# Sus scrofa HIST2H2AB Histone H2A [F2Z5L6]

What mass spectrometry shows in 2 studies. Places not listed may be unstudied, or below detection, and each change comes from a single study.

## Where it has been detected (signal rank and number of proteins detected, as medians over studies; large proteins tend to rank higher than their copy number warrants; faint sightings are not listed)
jejunum; rank 32 of 3500 (1 study)
stomach fundus; rank 36 of 2400 (1 study)
cecum; rank 44 of 3500 (1 study)
proximal colon; rank 48 of 3500 (1 study)
distal colon; rank 170 of 3200 (1 study)
peripheral blood mononuclear cells; rank 220 of 2800 (1 study)
duodenum; rank 610 of 3500 (1 study)
ileum; rank 610 of 3300 (1 study)
stomach pylorus; rank 900 of 3000 (1 study)